G3PHA5 – Tr-type G domain-containing protein in Gasterosteus aculeatus

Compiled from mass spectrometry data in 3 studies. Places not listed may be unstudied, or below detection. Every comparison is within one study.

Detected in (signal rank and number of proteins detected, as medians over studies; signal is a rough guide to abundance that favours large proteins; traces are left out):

• gill  #45 of 1200 (1 study)
• liver  #53 of 710 (1 study)
• body cavity fluid  #79 of 150 (1 study)
• body cavity fluid (Gasterosteus aculeatus with Schistocephalus solidus)  #110 of 180 (1 study)